TMX2 – Thioredoxin-related transmembrane protein 2 in Homo sapiens [Q9Y320] (entries 1 to 266 of 799)

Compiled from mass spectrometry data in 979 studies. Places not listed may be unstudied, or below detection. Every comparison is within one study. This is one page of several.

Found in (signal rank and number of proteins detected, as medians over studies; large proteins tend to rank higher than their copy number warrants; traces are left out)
- Huh7 cells (Homo sapiens with MERS coronavirus); #530 of 6900 (1 study)
- Huh7 cells; #570 of 6500 (14 studies, middle half 310 to 860)
- Huh7 cells (Homo sapiens with Dengue virus); #320 of 1800 (1 study)
- Huh7 cells (Homo sapiens with Zika virus); #360 of 1800 (1 study)
- NUGC-4 cells; #420 of 2300 (1 study)
- Huh7 cells (Homo sapiens with Poliovirus); #410 of 1800 (1 study)
- Huh7 cells (Homo sapiens with SARS coronavirus); #810 of 6500 (1 study)
- T-REx-293 cells; #980 of 8900 (1 study)
- Huh-7 Lunet cells; #540 of 2700 (1 study)
- Flp-In T-REx 293 cells; #960 of 8300 (1 study)
- VL-17A cells; #910 of 6100 (1 study)
- Purkinje cells; #690 of 3400 (1 study)
- PEO1 cells; #960 of 6300 (1 study)
- RCC4 cells; #990 of 6300 (1 study)
- NCI-H660 cells; #1200 of 9500 (1 study)
- K029A cells; #1100 of 6600 (1 study)
- bile duct; #900 of 4600 (1 study)
- MKN45 cells; #660 of 2400 (1 study)
- OVCAR-3 cells; #1300 of 8700 (2 studies, 1200 to 1400)
- SW1463 cells; #1300 of 8600 (1 study)
- OV231 cells; #1200 of 7200 (1 study)
- EGI-1 cells; #1100 of 5800 (1 study)
- induced hepatocytes; #1200 of 5900 (1 study)
- MM6 cells; #1200 of 5900 (1 study)
- Mono-Mac-6 cells; #1200 of 6000 (1 study)
- VM-Cub-1 cells; #760 of 2400 (1 study)
- SK-MEL-147 cells; #1400 of 8000 (1 study)
- UM-UC-3 cells; #1100 of 4100 (2 studies, 1000 to 1100)
- Panc-1 cells; #1400 of 6600 (5 studies, 760 to 2300)
- prostate cancer cells; #1400 of 7100 (3 studies, 420 to 2100)
- HEK293A cells; #1100 of 4400 (1 study)
- A549 cells (Homo sapiens with Simian adenovirus Y25 with Severe acute respiratory syndrome coronavirus 2); #1400 of 6400 (1 study)
- Huh1 cells; #1300 of 5900 (2 studies, 1200 to 1400)
- Hs 578T cells; #1300 of 5800 (1 study)
- A549-ACE2 cells (Homo sapiens with Severe acute respiratory syndrome-related coronavirus); #1300 of 5700 (1 study)
- cholangiocytes; #1500 of 7500 (1 study)
- 293T cells; #1500 of 7600 (1 study)
- RPMI-8226 cells; #1400 of 6200 (2 studies, 1000 to 1700)
- CaOV3 cells; #1200 of 5000 (1 study)
- IMR-90 cells; #1500 of 7500 (1 study)
- U-87 MG cells; #1500 of 7400 (3 studies, 1200 to 2600)
- 293T cells (Homo sapiens with Severe acute respiratory syndrome coronavirus 2); #1500 of 7600 (1 study)
- differentiated neural progenitor cells; #1400 of 5900 (1 study)
- N/TERT-1 keratinocytes; #1500 of 6900 (1 study)
- endothelial colony forming cells; #1600 of 8300 (1 study)
- trophectoderm-like cells; #1700 of 8600 (1 study)
- MFM223 and MDA-MB-231 cells; #1500 of 6900 (1 study)
- proximal tubular epithelial cells; #1400 of 6400 (1 study)
- MD55A3 cells; #1600 of 7700 (1 study)
- A673 cells; #1400 of 5900 (2 studies, 1100 to 1700)
- MDA-MB-435 cells; #810 of 2000 (1 study)
- bladder cancer cell lines; #1300 of 4900 (1 study)
- NT2-D1 cells; #1300 of 4800 (1 study)
- HL-60 cells; #1400 of 5500 (4 studies, 1200 to 1900)
- KM12 cells; #1400 of 5500 (2 studies, 1300 to 1500)
- head and neck squamous cell carcinoma tumor; #1800 of 9200 (1 study)
- SU.86.86 cells; #1700 of 7900 (1 study)
- PC-3 cells; #1500 of 6600 (8 studies, middle half 1300 to 1700)
- induced pluripotent stem cells; #1600 of 7300 (17 studies, middle half 1400 to 2500)
- HFE145 cells; #920 of 2400 (1 study)
- ChiPS4 cells; #1200 of 3900 (1 study)
- iPSC-derived cardioids; #1300 of 4600 (1 study)
- HMC3 cells; #1700 of 8100 (2 studies, 1300 to 2100)
- mesenchymal stem cells; #1600 of 6800 (3 studies, 1200 to 4600)
- pheochromocytoma cells; #1200 of 3600 (1 study)
- iPSC-derived endothelial cells; #1600 of 6700 (1 study)
- olfactory neuroepithelial cells; #1100 of 2900 (1 study)
- Huh7 cells (Homo sapiens with Severe acute respiratory syndrome coronavirus 2); #1500 of 5900 (2 studies, 510 to 2500)
- JHOC-5 cells; #1700 of 6900 (2 studies, 980 to 2300)
- KG-1a cells; #1600 of 6000 (1 study)
- CD4+ T cells; #1800 of 7700 (2 studies, 1100 to 2500)
- cultured cancer cells; #1800 of 8300 (1 study)
- U1 cells (Homo sapiens with Human immunodeficiency virus 1); #1600 of 6400 (1 study)
- TIG-3 cells; #1600 of 6700 (1 study)
- SW1710 cells; #1000 of 2500 (1 study)
- NB1 cells; #1900 of 8300 (2 studies, 1700 to 2000)
- A549 cells; #1600 of 6300 (27 studies, middle half 1400 to 2300)
- RD cells; #1800 of 7700 (2 studies, 1600 to 2000)
- hepatocyte-like cells; #1200 of 3300 (1 study)
- SK-MEL-239 cells; #1400 of 4700 (1 study)
- glioblastoma primary cells; #1200 of 3200 (1 study)
- BJ fibroblasts; #1100 of 2500 (1 study)
- jejunal enterocytes; #1700 of 6200 (1 study)
- hepatic stellate cells; #1700 of 6400 (1 study)
- LNCaP cells; #1600 of 6000 (7 studies, 850 to 2300)
- pluripotent stem cells; #1600 of 5600 (1 study)
- 1411H cells; #980 of 2100 (1 study)
- HEL cells; #1600 of 5500 (1 study)
- hTERT-BJ-5ta fibroblasts; #1000 of 2300 (1 study)
- OPM-2 cells; #2000 of 8100 (1 study)
- CD4+ CAR-T cells; #1600 of 5100 (1 study)
- gastric cancer cell lines; #1900 of 7500 (1 study)
- OE19 cells; #1200 of 3200 (1 study)
- HepG2 cells; #1700 of 6000 (20 studies, middle half 1200 to 1900)
- MCF10A cells; #1900 of 7200 (5 studies, 1100 to 2300)
- HBLAK cells; #1100 of 2400 (1 study)
- OE33 cells; #1600 of 5500 (1 study)
- OMM2.3 cells; #1300 of 3300 (1 study)
- naive pluripotent stem cells; #1500 of 4300 (1 study)
- BLM cells; #2000 of 7700 (1 study)
- osteoblasts; #1900 of 7100 (1 study)
- SD-1 cells; #1700 of 5700 (1 study)
- HSMM-C3 cells; #1400 of 4100 (1 study)
- nasal mucosa; #1400 of 4000 (1 study)
- KM12C cells; #1900 of 6800 (1 study)
- liver sinusoidal endothelial cells; #1900 of 6800 (1 study)
- OECM-1 cells; #1900 of 6700 (1 study)
- SH-SY5Y cells; #2000 of 7500 (11 studies, middle half 1800 to 2400)
- A549-ACE2 cells; #1700 of 5700 (3 studies, 1200 to 2600)
- MEG-01 cells; #2000 of 7300 (2 studies, 1500 to 2400)
- TT cells; #2100 of 8100 (1 study)
- HPNE cells; #1600 of 4900 (1 study)
- DU145 cells; #1800 of 6200 (2 studies, 1400 to 2300)
- adipocytes; #1400 of 3700 (2 studies, 1100 to 1800)
- LGG275 astrocytoma cells; #1700 of 5300 (1 study)
- KYSE-270 cells; #2100 of 8300 (1 study)
- heart left ventricle; #1700 of 5500 (3 studies, 1400 to 2500)
- valve interstitial cells; #2000 of 7600 (1 study)
- HepAD38 cells; #1500 of 4400 (1 study)
- KM12SM cells; #1900 of 6700 (1 study)
- patient-derived tumoroids; #1900 of 6600 (1 study)
- T47D cells; #1700 of 5600 (5 studies, 1300 to 2100)
- SNU-423 cells; #1900 of 6600 (1 study)
- cardiac microtissue; #1400 of 3300 (1 study)
- placenta barrier model; #2000 of 7000 (1 study)
- RT-112 cells; #1200 of 2600 (1 study)
- T-ALL cells; #2100 of 7500 (1 study)
- A549-ACE2 cells (Homo sapiens with Severe acute respiratory syndrome coronavirus 2); #1800 of 5700 (3 studies, 1400 to 2700)
- DLD-1 cells; #2000 of 6600 (5 studies, 1200 to 2100)
- pancreatic islets; #1800 of 5800 (2 studies, 1100 to 2600)
- ovarian clear cell carcinoma cells; #1900 of 6100 (1 study)
- H1299 cells; #1900 of 5900 (2 studies, 1600 to 2100)
- Calu-3 cells; #2100 of 7400 (2 studies, 1900 to 2200)
- 1BR3-hTERT cells; #2100 of 7400 (1 study)
- AsPC-1 cells; #2000 of 6700 (1 study)
- HFF-1 cells; #1800 of 5400 (3 studies, 1500 to 2200)
- LNCaP AI cells; #2000 of 6700 (1 study)
- SK-MEL-2 cells; #2200 of 8000 (1 study)
- Hep3B2.1-7 cells; #2000 of 6600 (1 study)
- 451Lu cells; #1500 of 4000 (1 study)
- VCaP cells; #1900 of 6300 (2 studies, 1400 to 2400)
- COR-L24 cells; #2200 of 8500 (1 study)
- neuroepithelial stem cells; #1400 of 3200 (1 study)
- U937 cells; #1800 of 5400 (6 studies, 1400 to 1800)
- HPAF-II cells; #1500 of 3800 (2 studies, 1300 to 1800)
- Mast97 cells; #2300 of 8700 (1 study)
- bone marrow plasma cells; #1700 of 4900 (2 studies)
- hepatic progenitor cells; #1400 of 3400 (1 study)
- A549 cells (Homo sapiens with Influenza A virus); #2100 of 7100 (4 studies, 1900 to 2200)
- differentiated neurons; #1400 of 3200 (1 study)
- RH36 cells; #1600 of 4300 (1 study)
- LS174T cells; #1700 of 4700 (2 studies, 1100 to 2300)
- Calu-3 cells (Homo sapiens with Severe acute respiratory syndrome coronavirus 2); #2200 of 7400 (4 studies, 1100 to 2600)
- microglia; #2100 of 7200 (1 study)
- BT-474 cells; #2200 of 7700 (2 studies, 1800 to 2700)
- heart; #1700 of 4200 (3 studies, 1300 to 1700)
- HaCaT cells; #1900 of 5800 (5 studies, 1100 to 2300)
- thoracic aorta; #2100 of 6800 (1 study)
- PLB-985 cells; #2000 of 5900 (1 study)
- HT-29 cells; #2200 of 7100 (6 studies, 330 to 2700)
- Jurkat cells; #2100 of 6500 (15 studies, middle half 1800 to 2400)
- exocrine pancreas; #1900 of 5800 (2 studies, 1700 to 2200)
- GP2d cells; #2000 of 6200 (1 study)
- 22Rv1 cells; #2000 of 6000 (5 studies, 830 to 3100)
- trophectoderm stem cells; #1400 of 3000 (1 study)
- K562 cells; #2100 of 6900 (17 studies, middle half 1700 to 2700)
- KMS-34 cells; #1800 of 4700 (1 study)
- Capan-2 cells; #1600 of 3700 (2 studies, 1500 to 1600)
- NCI-H292 cells; #2000 of 6000 (1 study)
- WM-266-4 cells; #1300 of 2500 (1 study)
- NCI-H1650 cells; #1500 of 3300 (1 study)
- SW1990 cells; #2200 of 7000 (1 study)
- myocardium; #2000 of 6000 (1 study)
- MDA-MB-468 cells; #2000 of 5600 (5 studies, 1400 to 2400)
- kidney tubular epithelial cells; #2500 of 9200 (1 study)
- Kasumi-1 cells; #2000 of 5900 (1 study)
- SW480 cells; #2100 of 6700 (8 studies, middle half 1900 to 2400)
- H441 cells; #2300 of 7600 (3 studies, 1800 to 4200)
- trophoblast stem cells; #1900 of 5200 (2 studies, 1400 to 2400)
- HFFF-TERT fibroblasts; #2200 of 6900 (2 studies, 2100 to 2300)
- HFFF-TERT fibroblasts (Homo sapiens with Vaccinia virus); #2200 of 6900 (2 studies, 2100 to 2300)
- LS180 cells; #2800 of 11000 (1 study)
- HaCaT cells (Homo sapiens with Human alphaherpesvirus 1); #2000 of 5800 (1 study)
- GAMG cells; #2200 of 7000 (2 studies, 2100 to 2300)
- A549 cells (Homo sapiens with Human adenovirus C serotype 5); #2000 of 5600 (1 study)
- MRC-5 cells (Homo sapiens with Simian adenovirus Y25 with Severe acute respiratory syndrome coronavirus 2); #2000 of 5900 (1 study)
- CuFi-5 cells; #1600 of 3700 (1 study)
- A549 cells (Homo sapiens with Influenza B virus); #1900 of 5300 (1 study)
- A2780 cells; #2300 of 7300 (3 studies, 2200 to 3600)
- DAOY cells; #2000 of 5900 (2 studies, 1600 to 2500)
- embryonic stem cells; #2200 of 7100 (6 studies, 1500 to 2800)
- mammary xenograft tumor (Homo sapiens with Mus musculus); #2400 of 8100 (1 study)
- 1321N1 cells; #2800 of 11000 (1 study)
- organotypic epidermis; #2200 of 6700 (1 study)
- brain microvascular endothelial cells; #2200 of 6500 (2 studies, 1700 to 2600)
- urothelial cells; #2300 of 7500 (1 study)
- iPSC-derived cardiomyocytes; #1800 of 4600 (6 studies, 1500 to 2200)
- SW620 cells; #2200 of 6700 (4 studies, 1600 to 2900)
- foreskin fibroblasts; #2300 of 7200 (1 study)
- bone marrow stromal stem cells; #1600 of 3700 (1 study)
- LUHMES cells; #1900 of 4700 (2 studies, 1500 to 2200)
- H4 cells; #1900 of 5100 (1 study)
- MV4-11 cells; #2200 of 6300 (6 studies, 1700 to 3200)
- HFFF2 cells (Homo sapiens with Human betaherpesvirus 5); #2200 of 6800 (1 study)
- ML-2 cells; #2100 of 5800 (1 study)
- glioblastoma cells; #2200 of 6800 (4 studies, 1600 to 3500)
- NIH:OVCAR-3 cells; #1900 of 4900 (1 study)
- HUVEC; #2200 of 6500 (5 studies, 1900 to 3500)
- SET-2 cells; #2100 of 5900 (1 study)
- PC-3 and PC-3M cells; #1400 of 2600 (1 study)
- Caco-2 cells; #1800 of 4500 (5 studies, 1500 to 2600)
- QBI-293 cells; #2300 of 7000 (1 study)
- brain; #2000 of 5500 (2 studies, 1900 to 2200)
- PL-21 cells; #2100 of 5700 (1 study)
- gingival fibroblasts (Homo sapiens with Human alphaherpesvirus 1); #2000 of 5200 (1 study)
- HFF-1 cells (Homo sapiens with Human betaherpesvirus 5); #2000 of 5100 (1 study)
- A431 cells; #2500 of 7900 (3 studies, 1200 to 2800)
- RMG-1 cells; #1400 of 2500 (1 study)
- urothelial cells (Homo sapiens with BK polyomavirus); #2400 of 7500 (1 study)
- UT-7 cells; #2100 of 5900 (1 study)
- leukemic stem/progenitor cells; #2500 of 7800 (1 study)
- low-grade serous ovarian carcinoma cell lines; #2100 of 5500 (1 study)
- keratinocytes; #1800 of 4000 (5 studies, 1400 to 2200)
- HBEC3-KT cells; #1900 of 4600 (1 study)
- MRC-5 cells; #1900 of 4700 (2 studies, 1600 to 2300)
- left ventricle; #2000 of 5000 (5 studies, 1800 to 3000)
- cultured breast cell line; #2400 of 6900 (1 study)
- HEK293 cells; #2300 of 6600 (38 studies, middle half 1900 to 3200)
- KG-1 cells; #2200 of 6000 (1 study)
- NB4 cells; #2200 of 6000 (1 study)
- NCI-H1975 cells; #2500 of 7900 (1 study)
- primary hepatocytes; #2100 of 5400 (2 studies, 1900 to 2300)
- HAP1 cells; #2400 of 7100 (10 studies, middle half 1900 to 2900)
- SK-MEL-28 cells; #2400 of 7000 (2 studies, 1700 to 3100)
- skin fibroblasts; #1800 of 4100 (6 studies, 410 to 2400)
- 3D bone model; #1700 of 3300 (1 study)
- synovial fibroblasts; #2200 of 6000 (1 study)
- limbal epithelial stem cells; #1800 of 4100 (1 study)
- tumor pericytes; #2200 of 5600 (1 study)
- Caco-2 cells (Homo sapiens with Severe acute respiratory syndrome coronavirus 2); #2100 of 5100 (4 studies, 1900 to 3100)
- glioma stem cells; #2400 of 7000 (3 studies, 1000 to 4700)
- ERα-CALUX cells; #2000 of 4700 (1 study)
- T24 cells; #2600 of 7700 (2 studies, 2100 to 3000)
- SKM-1 cells; #2200 of 6000 (1 study)
- adrenal gland; #2300 of 6300 (3 studies, 1400 to 2300)
- fibroblasts (Homo sapiens with human cytomegalovirus); #2400 of 6600 (1 study)
- LPS141 cells; #2600 of 8200 (1 study)
- D283 Med cells; #2800 of 9600 (1 study)
- iPSC-derived cardiomyocyte differentiation culture; #1900 of 4400 (1 study)
- U2OS cells; #2000 of 4800 (18 studies, middle half 1600 to 2600)
- HCCLM3 cells; #2200 of 5800 (1 study)
- Tig120 fibroblasts; #1700 of 3500 (1 study)
- CD8+ CAR-T cells; #2300 of 6400 (1 study)
- lung adenocarcinoma cells; #2500 of 7100 (2 studies, 1200 to 3700)
- HGEK-16 gingival keratinocytes; #1600 of 3100 (1 study)
- granulosa cells; #1900 of 4000 (4 studies, 1600 to 2200)
- neural progenitor cells; #2500 of 7300 (3 studies, 2300 to 2600)
- A1847 cells; #2000 of 4400 (1 study)
- HEK293T cells; #2300 of 6000 (32 studies, middle half 1700 to 3000)
- brown adipocytes; #1600 of 3100 (1 study)
- diffuse intrinsic pontine glioma cells; #1500 of 2600 (1 study)
- skin tumor; #2400 of 6500 (1 study)
- T cells; #2000 of 4400 (5 studies, 1700 to 3300)
- osteosarcoma cells; #2500 of 7100 (1 study)
- MCF7 and T47D cells; #2600 of 7400 (1 study)
- MAST109 cells; #2800 of 8700 (1 study)